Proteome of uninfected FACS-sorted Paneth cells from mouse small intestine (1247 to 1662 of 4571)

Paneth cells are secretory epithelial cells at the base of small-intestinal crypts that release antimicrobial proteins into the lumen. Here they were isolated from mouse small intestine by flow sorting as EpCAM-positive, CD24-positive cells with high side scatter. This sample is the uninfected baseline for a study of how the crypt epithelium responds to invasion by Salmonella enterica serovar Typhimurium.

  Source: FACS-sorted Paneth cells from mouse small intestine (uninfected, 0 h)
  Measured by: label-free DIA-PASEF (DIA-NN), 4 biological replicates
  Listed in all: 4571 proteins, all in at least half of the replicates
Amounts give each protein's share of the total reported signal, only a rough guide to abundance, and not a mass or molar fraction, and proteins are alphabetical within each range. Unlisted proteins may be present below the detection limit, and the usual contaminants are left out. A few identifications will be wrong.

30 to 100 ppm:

  Aacs
  Abcd3
  Abcf2
  Acadvl
  Acat2
  Acot13
  Acp6
  Acsl5
  Acss1
  Actl6a
  Acyp1
  Afg3l2
  Alb
  Aldh7a1
  Alg11
  Alg2
  Ampd3
  Amt
  Ankrd17
  Ap1s1
  Ap2a2
  Ap2b1
  Ap2m1
  Ap2s1
  Ap3d1
  Apeh
  Apoo
  Apool
  Aprt
  Arfgap1
  Arfip2
  Arhgef16
  Arl8a
  Arln
  Arpc1a
  Arpp19
  Ascc3
  Atad1
  Atg3
  Atl2
  Atl3
  Atp5mg
  Atp5mj
  Atp5mk
  Atp6v1f
  Atp6v1g1
  Atp6v1h
  Atxn2l
  B4galt1
  Bclaf1
  Blvra
  Bnip1
  Bpnt2
  Brox
  Bzw2
  C1galt1
  C1galt1c1
  C2cd2l
  Calml4
  Capn2
  Casp1
  Casp7
  Cast
  Cat
  Cbx5
  Ccar1
  Ccar2
  Ccdc25
  Cck
  Cd2ap
  Cdc42bpb
  Cdh1
  Cdk13
  Cept1
  Cfdp1
  Chd4
  Chmp5
  Chordc1
  Chtop
  Cisd2
  Clca1
  Cldn3
  Clpp
  Cog1
  Copg2
  Coro1c
  Coro7
  Cox5a
  Cpd
  Cpsf6
  Cpt1a
  Crk
  Crkl
  Csk
  Csnk1a1
  Csnk2b
  Cstf1
  Cstf2
  Ctbp1
  Cth
  Ctsc
  Cux1
  Cyc1
  Czib
  Dctn1
  Dcxr
  Ddc
  Ddx46
  Dek
  Dhcr7
  Dhrs1
  Dkc1
  Dlat
  Dlg1
  Dnajb14
  Dpm1
  Dsg2
  Dync1i2
  Eftud2
  Ehhadh
  Eif2b1
  Emc2
  Emc4
  Ephb3
  Erap1
  Ern2
  Etfdh
  Fam174b
  Fam98b
  Fen1
  Fis1
  Fth1
  G3bp2
  Galk1
  Galnt3
  Gar1
  Gatd3
  Gclc
  Gdi1
  Gfer
  Ggact
  Ghdc
  Glrx
  Gna13
  Golga1
  Golga2
  Gorasp1
  Got2
  Gpa33
  Gphn
  Grpel1
  Gsr
  Gss
  Gsta4
  Gstt2
  Gtpbp1
  H2-K1
  H2-T23
  Hgs
  Hibch
  Hint2
  Hk2
  Hook1
  Hp1bp3
  Hsd17b4
  Hspa1b/Hspa1a
  Huwe1
  Igbp1
  Ilf3
  Impdh2
  IntS13
  Ipo5
  Irgm1
  Ist1
  Itgb1
  Itpa
  Jchain
  Kctd12
  Kgd4
  Kpna3
  Ktn1
  Lad1
  Larp4b
  Lclat1
  Letm1
  Lgals3bp
  Lgmn
  Lin7c
  Lmf1
  Lpcat3
  Lpp
  Lrpprc
  Lsg1
  Lsm4
  Luc7l3
  Macrod1
  Maoa
  Mapk9
  Mapre2
  Marcksl1
  Mat2b
  Mecr
  Med22
  Metap1
  Metap2
  Mia2
  Micos13
  Micu1
  Mmgt1
  Mmut
  Mocs3
  Msi1
  Msra
  Mta2
  Mtch2
  Mtrex
  Mycbp
  Myo1b
  Myo1d
  Myof
  Naa10
  Naa15
  Naa50
  Naprt
  Ndufa12
  Ndufa6
  Ndufa7
  Ndufb10
  Ndufb3
  Ndufb4
  Ndufs4
  Ndufs5
  Ndufs7
  Ndufv2
  Nipsnap2
  Nit1
  Nolc1
  Nomo1
  Nsun2
  Nudcd2
  Nudt21
  Nudt5
  Numa1
  Ociad1
  Ormdl1
  Ostc
  Oxsr1
  Pabpn1
  Pafah1b2
  Pals2
  Parp1
  Pccb
  Pcnp
  Pdcd4
  Pfdn1
  Pfdn2
  Phf5a
  Phpt1
  Pi4k2b
  Pigr
  Pin4
  Pitpnb
  Plcb3
  Plekha6
  Plgrkt
  Polr2e
  Pon2
  Por
  Ppa2
  Ppan
  Ppid
  Ppp1r7
  Ppp2r2a
  Ppp5c
  Pqbp1
  Prmt1
  Prpf40a
  Prps2
  Prpsap2
  Psma2
  Psma5
  Psmb5
  Psmb7
  Psmd14
  Psmd8
  Psmd9
  Puf60
  Pxn
  Ester hydrolase C11orf54 homolog (Q91V76)
  Qsox1
  Rab21
  Rab5a
  Rabl3
  Rad23a
  Ranbp2
  Rangap1
  Rbm10
  Rbm25
  Rdh11
  Retnlb
  Rhob
  Rnase4
  Rnf114
  Rrp9
  Rtn4
  Rufy1
  Rusf1
  Ruvbl2
  Sae1
  Safb
  Samm50
  Sbds
  Scamp2
  Scarb2
  Sct
  Sdhc
  Selenof
  Selenos
  Sephs1
  Sephs2
  Septin7
  Septin8
  Serf2
  Sf3a1
  Sgpl1
  Shtn1
  Slc16a1
  Slc1a5
  Slc25a12
  Slc25a24
  Slc35a3
  Slc35b2
  Slc39a11
  Slc3a2
  Smap
  Smarcc2
  Smc1a
  Smc3
  Smpd3
  Snrnp200
  Snrpg
  Snw1
  Snx2
  Snx9
  Sod2
  Son
  Spint2
  Srp19
  Srrm1
  Srsf10
  Stk39
  Stx12
  Stx17
  Stx7
  Surf6
  Syvn1
  Thop1
  Tial1
  Timm50
  Timm9
  Tiprl
  Tjp2
  Tln1
  Tm9sf4
  Tmed5
  Tmem165
  Tmem205
  Tmod3
  Tnpo1
  Tomm20
  Tomm70
  Top2b
  Tpd52l2
  Tpp2
  Tra2a
  Trabd
  Tsr1
  Ttc38
  Tubb2b
  Tvp23b
  U2af2
  Uba7
  Ubap2l
  Ube2z
  Ubqln1
  Ubqln4
  Ubxn1
  Uchl5
  Ufsp2
  Ugp2
  Unc45a
  Uqcr10
  Urod
  Use1
  Vdac1
  Vdac2
  Vim
  Vmp1
  Vps16
  Vps36
  Vps4b
  Vps52
  Vta1
  Vwa5a
  Wdr81
  Xdh
  Xpnpep1
  Xpo1
  Xrn2
  Yes1
  Yipf3
  Yipf5
  Ykt6
  Zbp1
  Zc3hav1
  Znf207